Phe-Gln

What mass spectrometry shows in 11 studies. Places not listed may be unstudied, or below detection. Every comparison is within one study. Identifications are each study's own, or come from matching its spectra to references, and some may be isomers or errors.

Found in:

- vaginal fluid (Homo sapiens) | 1 study
- liver (Homo sapiens) | 1 study
- jejunum lumen (Homo sapiens) | 1 study
- small intestine (Mus musculus) | 1 study
- duodenum (Mus musculus) | 1 study
- kidney (Mus musculus) | 1 study
- feces (Mus musculus) | 1 study
- cecal contents (Mus musculus) | 1 study
- cecal contents (Mus musculus with Eggerthella lenta) | 1 study
- large intestine contents (Mus musculus) | 1 study
- large intestine contents (Mus musculus with Eggerthella lenta) | 1 study
- small intestine contents (Mus musculus) | 1 study
- small intestine contents (Mus musculus with Eggerthella lenta) | 1 study
- coastal seawater (microbial community) | 1 study
- seawater (microbial community) | 1 study
- red tide seawater (microbial community) | 1 study

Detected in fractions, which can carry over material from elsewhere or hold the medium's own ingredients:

- coastal seawater, dissolved organic matter (microbial community) | 1 study